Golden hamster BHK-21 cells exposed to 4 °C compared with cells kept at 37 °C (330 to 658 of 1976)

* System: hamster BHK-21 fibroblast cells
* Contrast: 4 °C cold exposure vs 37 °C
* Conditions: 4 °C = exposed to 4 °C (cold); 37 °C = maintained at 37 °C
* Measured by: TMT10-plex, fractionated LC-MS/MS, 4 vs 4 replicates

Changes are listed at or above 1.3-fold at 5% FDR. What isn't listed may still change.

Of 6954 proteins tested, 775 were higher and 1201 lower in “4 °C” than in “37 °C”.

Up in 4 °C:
Squalene synthase (Fdft1): 1.6×; Charged multivesicular body protein 2b (Chmp2b): 1.6×; MKL/myocardin-like protein 2 (Mkl2): 1.6×; Uncharacterized protein C8orf76 homolog isoform X2 (CUNH8orf76): 1.6×; Rho GTPase-activating protein 31 (Arhgap31): 1.6×; Eukaryotic translation initiation factor 4H (Eif4h): 1.6×; Nuclear receptor 2C2-associated protein (Nr2c2ap): 1.6×; Serine/threonine-protein kinase 38-like isoform X2 (Stk38l): 1.6×; PDZ and LIM domain protein 5 isoform X2 (Pdlim5): 1.6×; Inositol-tetrakisphosphate 1-kinase (Itpk1): 1.6×; HIRA-interacting protein 3 (Hirip3): 1.6×; Tumor necrosis factor alpha-induced protein 2 (Tnfaip2): 1.6×; Coenzyme Q-binding protein COQ10 homolog B mitochondrial (Coq10b): 1.6×; Protein PRRC2B isoform X4 (Prrc2b): 1.6×; DNA topoisomerase 2-alpha (LOC101830584): 1.6×; DNA replication complex GINS protein PSF2 (Gins2): 1.6×; MORF4 family-associated protein 1 (LOC101838204): 1.6×; Abnormal spindle-like microcephaly-associated protein (Aspm): 1.6×.
TELO2-interacting protein 2 (Tti2): 1.6×; Ubiquitin-associated and SH3 domain-containing protein B (Ubash3b): 1.6×; Hematological and neurological expressed 1-like protein (Jpt2): 1.6×; PX domain-containing protein 1 isoform X2 (Pxdc1): 1.6×; Follistatin (Fst): 1.6×; Regulator of G-protein signaling 10 isoform X2 (Rgs10): 1.6×; BTB/POZ domain-containing protein KCTD5 (Kctd5): 1.6×; Ubiquitin-conjugating enzyme E2 D3 (Ube2d3): 1.6×; Nuclear distribution protein nudE homolog 1 isoform X2 (Nde1): 1.6×; ADP-ribosylation factor GTPase-activating protein 3 (Arfgap3): 1.6×; DNA polymerase alpha subunit B (Pola2): 1.6×; Protein LTV1 homolog (Ltv1): 1.6×; Apolipoprotein B-100 (Apob): 1.6×; Tight junction protein ZO-2 isoform X1 (Tjp2): 1.6×; Borealin (Cdca8): 1.6×; Arf-GAP domain and FG repeat-containing protein 2 isoform X3 (Agfg2): 1.6×; Tyrosyl-DNA phosphodiesterase 2 (Tdp2): 1.6×; Oxidation resistance protein 1 (Oxr1): 1.6×.
Iron-responsive element-binding protein 2 (LOC101834345): 1.6×; Kinesin-like protein KIF21A isoform X10 (Kif21a): 1.6×; WAS/WASL-interacting protein family member 2 (Wipf2): 1.6×; Disabled homolog 2-interacting protein isoform X11 (Dab2ip): 1.6×; Caskin-2 isoform X3 (Caskin2): 1.6×; Tripartite motif-containing protein 66 (Trim66): 1.6×; Deoxyuridine 5'-triphosphate nucleotidohydrolase (Dut): 1.5×; Aldehyde dehydrogenase 1A1 (LOC101822890): 1.5×; Diphosphomevalonate decarboxylase (Mvd): 1.5×; Delta-like protein (Jag1): 1.5×; SWI/SNF-related matrix-associated actin-dependent regulator of chromatin subfamily A-like protein 1 (Smarcal1): 1.5×; RNA helicase (LOC101836613): 1.5×; Translationally-controlled tumor protein (Tpt1): 1.5×; Inhibin beta A chain (Inhba): 1.5×; Leukocyte receptor cluster member 1 (Leng1): 1.5×; CTTNBP2 N-terminal-like protein (Cttnbp2nl): 1.5×; UBX domain-containing protein 2B (Ubxn2b): 1.5×; C-C motif chemokine (LOC101839392): 1.5×.
Replication termination factor 2 (Rtfdc1): 1.5×; Nuclear fragile X mental retardation-interacting protein 2 (Nufip2): 1.5×; Alpha-crystallin B chain (Cryab): 1.5×; FERM domain-containing protein 8 (Frmd8): 1.5×; Protein FAM65A (Ripor1): 1.5×; U3 small nucleolar RNA-associated protein 14 homolog B-like (LOC101828100): 1.5×; SH3 domain-binding glutamic acid-rich-like protein 1 (Sh3bgrl): 1.5×; Tripartite motif-containing protein 26 (Trim26): 1.5×; Rab11 family-interacting protein 1 isoform X1 (Rab11fip1): 1.5×; ETS-related transcription factor Elf-1 isoform X2 (Elf1): 1.5×; Elongator complex protein 4 (Elp4): 1.5×; Bifunctional lysine-specific demethylase and histidyl-hydroxylase (Riox2): 1.5×; tRNA (uracil-O(2)-)-methyltransferase (Trmt44): 1.5×; ubiquitinyl hydrolase 1 (Atxn3): 1.5×; Small acidic protein (CUNH11orf58): 1.5×; Phosphatidylinositol transfer protein beta isoform (Pitpnb): 1.5×; Kinetochore protein NDC80 (Ndc80): 1.5×; Calcium/calmodulin-dependent protein kinase type 1D-like (LOC110342952): 1.5×.
Phosphomevalonate kinase (Pmvk): 1.5×; Selenocysteine insertion sequence-binding protein 2 (Secisbp2): 1.5×; Baculoviral IAP repeat-containing protein 5 (Birc5): 1.5×; diphosphoinositol-polyphosphate diphosphatase (Nudt4): 1.5×; WD repeat-containing protein 73 (Wdr73): 1.5×; Carbohydrate sulfotransferase (Chst14): 1.5×; Acidic leucine-rich nuclear phosphoprotein 32 family member (Anp32a): 1.5×; Tyrosine-protein kinase (Itk): 1.5×; Coiled-coil domain-containing protein 43 (Ccdc43): 1.5×; 14-3-3 protein sigma (Sfn): 1.5×; Protein ECT2 isoform X3 (Ect2): 1.5×; Trinucleotide repeat-containing gene 6A protein isoform X3 (Tnrc6a): 1.5×; 2-(3-amino-3-carboxypropyl)histidine synthase subunit 2 (Dph2): 1.5×; Acetoacetyl-CoA synthetase (Aacs): 1.5×; Elongator complex protein 5 (Elp5): 1.5×; ELL-associated factor 1 (Eaf1): 1.5×; G patch domain-containing protein 2 isoform X2 (Gpatch2): 1.5×; Thiosulfate sulfurtransferase/rhodanese-like domain-containing protein 2 isoform X2 (Tstd2): 1.5×.
Telomerase RNA component interacting RNase (CUNH19orf43): 1.5×; protein-histidine N-methyltransferase (Mettl18): 1.5×; non-specific serine/threonine protein kinase (Stk24): 1.5×; Pyridoxal-dependent decarboxylase domain-containing protein 1 isoform X3 (Pdxdc1): 1.5×; D-dopachrome decarboxylase (LOC101844189): 1.5×; E3 ubiquitin-protein ligase TM129 (Tmem129): 1.5×; PRKR-interacting protein 1 (Prkrip1): 1.5×; Tetratricopeptide repeat protein 4 isoform X2 (Ttc4): 1.5×; Methionine aminopeptidase 2 (Metap2): 1.5×; DNA replication complex GINS protein SLD5 (Gins4): 1.5×; Angio-associated migratory cell protein isoform X2 (Aamp): 1.5×; histone deacetylase (Hdac9): 1.5×; Ubiquitin-associated protein 2 (Ubap2): 1.5×; Golgi-associated PDZ and coiled-coil motif-containing protein isoform X2 (Gopc): 1.5×; Sjoegren syndrome/scleroderma autoantigen 1 (Sssca1): 1.5×; Peptidyl-prolyl cis-trans isomerase (LOC101822920): 1.5×; RNA-binding protein 3 isoform X2 (Rbm3): 1.5×; Trimethylguanosine synthase (Tgs1): 1.5×.
BAG family molecular chaperone regulator 3 (Bag3): 1.5×; Protein FAM76A (Fam76a): 1.5×; Protein FRA10AC1 homolog isoform X2 (LOC106022820): 1.5×; protein S100-A13 (S100a13): 1.5×; Docking protein 1 (Dok1): 1.5×; Myotrophin (Mtpn): 1.5×; Mini-chromosome maintenance complex-binding protein (Mcmbp): 1.5×; Chromatin assembly factor 1 subunit A (Chaf1a): 1.5×; Kinesin-like protein KIF20B isoform X1 (Kif20b): 1.5×; Amyloid beta A4 precursor protein-binding family B member 1-interacting protein (Apbb1ip): 1.5×; Serine/threonine-protein kinase 17B (Stk17b): 1.5×; ATP-citrate synthase (Acly): 1.5×; Translation machinery-associated protein 7 (Tma7): 1.5×; Uncharacterized protein C18orf25 homolog isoform X2 (CUNH18orf25): 1.5×; Serine/threonine-protein kinase greatwall (Mastl): 1.5×; L-aminoadipate-semialdehyde dehydrogenase-phosphopantetheinyl transferase (Aasdhppt): 1.5×; Caspase-2 isoform X1 (Casp2): 1.5×; Transcriptional activator GLI3 (Gli3): 1.5×.
Ras-associated and pleckstrin homology domains-containing protein 1 isoform X2 (Raph1): 1.5×; Inositol hexakisphosphate and diphosphoinositol-pentakisphosphate kinase (Ppip5k1): 1.5×; Proline and serine-rich protein 1 (Proser1): 1.5×; Protein-lysine N-methyltransferase EEF2KMT isoform X2 (Eef2kmt): 1.5×; protein-tyrosine-phosphatase (Dusp23): 1.5×; La-related protein 4 (Larp4): 1.5×; Hepatoma-derived growth factor-related protein 2 (Hdgfl2): 1.5×; Transforming growth factor beta-1-induced transcript 1 protein (Tgfb1i1): 1.5×; Spartin isoform X1 (Spg20): 1.5×; Uncharacterized protein CXorf38 homolog isoform X4 (CUNHXorf38): 1.5×; Protein C-ets-1 isoform X3 (Ets1): 1.5×; HAUS augmin-like complex subunit 7 (Haus7): 1.5×; Phosducin-like protein 3 (Pdcl3): 1.5×; Protein RRNAD1 isoform X1 (Rrnad1): 1.5×; Tight junction protein ZO-1 isoform X6 (Tjp1): 1.5×; UPF0538 protein C2orf76 homolog (CUNH2orf76): 1.5×; Metallothionein (LOC101828737): 1.5×; Myeloid differentiation primary response protein MyD88 (Myd88): 1.5×.
Ezrin (Ezr): 1.5×; Rho GTPase-activating protein 6 isoform X2 (Arhgap6): 1.5×; tRNA (adenine(58)-N(1))-methyltransferase non-catalytic subunit TRM6 (Trmt6): 1.5×; Stromal membrane-associated protein 2 isoform X1 (Smap2): 1.5×; Low-density lipoprotein receptor isoform X2 (Ldlr): 1.5×; protein diaphanous homolog 3 (Diaph3): 1.5×; SH3 domain-binding glutamic acid-rich-like protein (Sh3bgrl3): 1.5×; PDZ domain-containing protein 11 (Pdzd11): 1.5×; Microtubule-associated protein RP/EB family member 2 (Mapre2): 1.5×; MOB kinase activator 1A (Mob1a): 1.5×; 6-phosphofructo-2-kinase/fructose-2 6-bisphosphatase 3 isoform X5 (Pfkfb3): 1.5×; Eukaryotic translation initiation factor 1 (LOC110342923): 1.5×; DNA ligase (Lig1): 1.4×; GPN-loop GTPase 2 (Gpn2): 1.4×; Aryl hydrocarbon receptor nuclear translocator (arnt): 1.4×; diphthine methyl ester synthase (LOC106022935): 1.4×; Telomere length and silencing protein 1 homolog (CUNH9orf78): 1.4×; NAD(+) kinase (Nadk): 1.4×.
Dynein assembly factor 5 axonemal (Dnaaf5): 1.4×; Segment polarity protein dishevelled homolog DVL-2-like (LOC101842137): 1.4×; Protein arginine N-methyltransferase 6 (Prmt6): 1.4×.

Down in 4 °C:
Transmembrane protein 231 (Tmem231): 1.7×; Methyltransferase-like protein 7A isoform X1 (LOC101825898): 1.7×; Latent-transforming growth factor beta-binding protein 3 isoform X1 (Ltbp3): 1.6×; F-box/LRR-repeat protein 20 isoform X3 (Fbxl20): 1.6×; Acyltransferase (Mogat2): 1.6×; Acyl-coenzyme A thioesterase 1 (LOC101843592): 1.6×; Zinc finger protein 22 (Znf22): 1.6×; N-acetylgalactosamine-6-sulfatase (Galns): 1.6×; Ferrochelatase (Fech): 1.6×; Homeobox protein cut-like (Cux2): 1.6×; Latent-transforming growth factor beta-binding protein 1 isoform X8 (Ltbp1): 1.6×; Sidoreflexin (Sfxn3): 1.6×; Voltage-dependent anion-selective channel protein 3 (Vdac3): 1.6×; Lysophospholipid acyltransferase 5 (Lpcat3): 1.6×; Heterochromatin protein 1-binding protein 3 (Hp1bp3): 1.6×; Stromal cell-derived factor 2-like protein 1 (Sdf2l1): 1.6×; Beta-mannosidase (Manba): 1.6×; Medium-chain specific acyl-CoA dehydrogenase mitochondrial (Acadm): 1.6×; Valacyclovir hydrolase (Bphl): 1.6×; Cadherin-5 (Cdh5): 1.6×; Catalase (Cat): 1.6×; Antithrombin-III (Serpinc1): 1.6×; Alpha-galactosidase (Naga): 1.6×; Thymidine kinase 2 mitochondrial (Tk2): 1.6×; Antigen-presenting glycoprotein CD1d isoform X2 (Cd1d): 1.6×; Transmembrane 7 superfamily member 3 (Tm7sf3): 1.6×; Protein NipSnap homolog 2 isoform X2 (Nipsnap2): 1.6×.
N-acylethanolamine-hydrolyzing acid amidase (Naaa): 1.6×; Cathepsin D (Ctsd): 1.6×; Actin-binding LIM protein 2 (Ablim2): 1.6×; Sialidase-1 (Neu1): 1.6×; Large neutral amino acids transporter small subunit 1 (Slc7a5): 1.6×; NPC intracellular cholesterol transporter 2 (Npc2): 1.6×; Ras-related protein Rab-27A (Rab27a): 1.6×; Aldehyde dehydrogenase mitochondrial (Aldh2): 1.6×; Zinc finger protein 383 isoform X5 (LOC101838546): 1.6×; Calcium-transporting ATPase (Atp2b4): 1.6×; Nucleobindin-2 (Nucb2): 1.6×; 5-demethoxyubiquinone hydroxylase mitochondrial (Coq7): 1.6×; Mitochondrial 2-oxoglutarate/malate carrier protein (Slc25a11): 1.6×; Cytochrome P450 2J3 isoform X1 (LOC101830700): 1.6×; Acyl-CoA dehydrogenase family member 10 (Acad10): 1.6×; PR domain zinc finger protein 2 isoform X5 (Prdm2): 1.6×; Mammalian ependymin-related protein 1 (Epdr1): 1.6×; N-fatty-acyl-amino acid synthase/hydrolase PM20D1 (Pm20d1): 1.6×; alanine transaminase (Gpt2): 1.6×; Succinate--CoA ligase (Suclg1): 1.6×; Mitochondrial carnitine/acylcarnitine carrier protein (Slc25a20): 1.6×; Alpha-N-acetylglucosaminidase (Naglu): 1.6×; Rho GTPase-activating protein 23 isoform X2 (Arhgap23): 1.6×; Hydroxymethylglutaryl-CoA lyase mitochondrial (Hmgcl): 1.6×; NFU1 iron-sulfur cluster scaffold homolog mitochondrial (Nfu1): 1.6×; NADPH:adrenodoxin oxidoreductase mitochondrial (Fdxr): 1.6×; Retinol dehydrogenase 11 (Rdh11): 1.6×.
D-2-hydroxyglutarate dehydrogenase mitochondrial (D2hgdh): 1.6×; ATP-binding cassette sub-family B member 6 (Abcb6): 1.6×; N(6)-L-threonylcarbamoyladenine synthase (Osgepl1): 1.6×; UDP-glucuronosyltransferase (LOC101822554): 1.6×; Serpin H1 (Serpinh1): 1.6×; Adipocyte plasma membrane-associated protein (Apmap): 1.6×; Voltage-dependent anion-selective channel protein 1 (LOC101841110): 1.6×; Acyl-CoA dehydrogenase family member 11 (Acad11): 1.6×; Transcription elongation factor (Tcea2): 1.6×; Acyl-CoA-binding domain-containing protein 5 (Acbd5): 1.6×; Electron transfer flavoprotein subunit beta (Etfb): 1.6×; Protein disulfide-isomerase A6 (Pdia6): 1.6×; Myosin-binding protein H isoform X1 (Mybph): 1.6×; Carbonic anhydrase (Ca5b): 1.6×; Cytochrome P450 4F6 isoform X1 (LOC101831167): 1.6×; alpha-sarcoglycan precursor (Sgca): 1.6×; N(4)-(Beta-N-acetylglucosaminyl)-L-asparaginase- like (LOC106023010): 1.6×; Coiled-coil domain-containing protein 71 (Ccdc71): 1.6×; Adenosine 5'-monophosphoramidase HINT3 (Hint3): 1.6×; N-sulphoglucosamine sulphohydrolase isoform X1 (Sgsh): 1.6×; 3-dehydrosphinganine reductase (Kdsr): 1.6×; Protein FAM3D (Fam3d): 1.6×; N-acetylglucosamine-6-sulfatase (Gns): 1.6×; GTP:AMP phosphotransferase AK3 mitochondrial (Ak3): 1.6×; DnaJ homolog subfamily C member 1 (Dnajc1): 1.6×; Guided entry of tail-anchored proteins factor 1 (Wrb): 1.6×; zinc finger protein 883 (LOC101832159): 1.6×.
Iron-sulfur cluster assembly 1 homolog mitochondrial (Isca1): 1.6×; ATP synthase subunit (Atp5l): 1.6×; Interferon-related developmental regulator 1 (Ifrd1): 1.6×; Persulfide dioxygenase ETHE1 mitochondrial (Ethe1): 1.6×; Selenoprotein K (Selenok): 1.6×; Calpain-5 isoform X1 (Capn5): 1.6×; Endoplasmic reticulum metallopeptidase 1 (Ermp1): 1.6×; Histone H2A (LOC101828968): 1.6×; nucleoside diphosphate phosphatase (Entpd5): 1.6×; V-type proton ATPase proteolipid subunit (Atp6v0c): 1.6×; Sulfhydryl oxidase (Qsox1): 1.6×; Integral membrane protein 2 (Itm2a): 1.6×; Carboxypeptidase (Scpep1): 1.6×; NADH-ubiquinone oxidoreductase chain 4 (ND4): 1.6×; RNA binding protein fox-1 homolog (Rbfox2): 1.6×; Acyl-CoA synthetase short-chain family member 3 mitochondrial (Acss3): 1.6×; Signal recognition particle receptor subunit alpha (Srpra): 1.6×; Peroxisomal multifunctional enzyme type 2 (Hsd17b4): 1.6×; Aspartate aminotransferase (Got2): 1.6×; B-cell receptor-associated protein (Bcap31): 1.6×; Metalloendopeptidase (Bmp1): 1.6×; Endoplasmin (Hsp90b1): 1.6×; Haloacid dehalogenase-like hydrolase domain-containing protein 3 (Hdhd3): 1.6×; Protein THEM6 (Them6): 1.6×; Glycerol-3-phosphate acyltransferase 3 (Gpat3): 1.6×; MICOS complex subunit MIC19 isoform X2 (Chchd3): 1.6×; Beta-galactosidase (Glb1): 1.6×.
Alpha-1 3/1 6-mannosyltransferase ALG2 (Alg2): 1.6×; Zinc finger protein 687 (Znf687): 1.6×; Dolichyl-diphosphooligosaccharide--protein glycosyltransferase subunit 1 (Rpn1): 1.6×; Protein NipSnap homolog 1 (Nipsnap1): 1.6×; Acetyl-CoA acetyltransferase mitochondrial (Acat1): 1.6×; Glucosylceramidase (Gba): 1.6×; Peroxisomal carnitine O-octanoyltransferase isoform X1 (Crot): 1.6×; Protein FAM162A (Fam162a): 1.6×; Rano class II histocompatibility antigen A beta chain-like (LOC101834868): 1.6×; Enoyl-CoA delta isomerase 2 mitochondrial (Eci2): 1.6×; ATP synthase subunit alpha (atp5a1): 1.6×; Glutaryl-CoA dehydrogenase mitochondrial (Gcdh): 1.6×; Palmitoyl-protein thioesterase 1 (Ppt1): 1.6×; ATPase inhibitor mitochondrial (Atpif1): 1.6×; Hereditary hemochromatosis protein isoform X2 (Hfe): 1.6×; Myosin light chain 4 (Myl4): 1.6×; ERO1-like protein beta isoform X2 (Ero1b): 1.6×; Ubiquinone biosynthesis protein COQ4 homolog mitochondrial (Coq4): 1.6×; Quinone oxidoreductase-like protein 2 (LOC101828984): 1.6×; Probable N-acetyltransferase CML1 (LOC101835612): 1.6×; Dolichol-phosphate mannosyltransferase subunit 1 (Dpm1): 1.6×; Dolichyl-diphosphooligosaccharide--protein glycosyltransferase subunit STT3A (Stt3a): 1.6×; Lon protease homolog 2 peroxisomal (Lonp2): 1.6×; Aconitate hydratase mitochondrial (Aco2): 1.6×; Programmed cell death protein 4 (Pdcd4): 1.6×; Peroxisome assembly protein 12 (Pex12): 1.6×; Protein disulfide-isomerase A4 (Pdia4): 1.6×.
trimethyllysine dioxygenase (Tmlhe): 1.6×; IgG receptor FcRn large subunit p51 (Fcgrt): 1.6×; Malate dehydrogenase (Mdh2): 1.6×; 3-hydroxyacyl-CoA dehydrogenase (Hadh): 1.5×; Protein disulfide-isomerase A5 (Pdia5): 1.5×; NADH-ubiquinone oxidoreductase chain 2 (ND2): 1.5×; Hydroperoxide isomerase ALOXE3 (Aloxe3): 1.5×; AT-rich interactive domain-containing protein 5B (Arid5b): 1.5×; Phospholipase B-like (Plbd2): 1.5×; Leukocyte surface antigen CD47 (Cd47): 1.5×; Peroxisomal trans-2-enoyl-CoA reductase (Pecr): 1.5×; Translocation protein SEC62 (Sec62): 1.5×; Carnitine O-acetyltransferase (Crat): 1.5×; ES1 protein homolog mitochondrial (CUNH21orf33): 1.5×; Enoyl-[acyl-carrier-protein] reductase mitochondrial (Mecr): 1.5×; Vitamin K-dependent gamma-carboxylase-like (LOC106023269): 1.5×; Endonuclease/exonuclease/phosphatase family domain-containing protein 1 (Eepd1): 1.5×; Methyl-CpG-binding protein 2 (Mecp2): 1.5×; Metallo-beta-lactamase domain-containing protein 2 isoform X1 (Mblac2): 1.5×; Tetraspanin (Tspan3): 1.5×; Dyslexia-associated protein KIAA0319-like protein homolog (Kiaa0319l): 1.5×; Cytochrome b-c1 complex subunit 6 (LOC101841714): 1.5×; Vitamin K-dependent protein S (Pros1): 1.5×; Iron-sulfur protein NUBPL (LOC101839482): 1.5×; Cytochrome b-c1 complex subunit 9 (LOC101839373): 1.5×; Zinc transporter SLC39A7 (Slc39a7): 1.5×; 3-ketoacyl-CoA thiolase mitochondrial (Acaa2): 1.5×.
Proteolipid protein 2 (Plp2): 1.5×; Protein canopy homolog 3 (Cnpy3): 1.5×.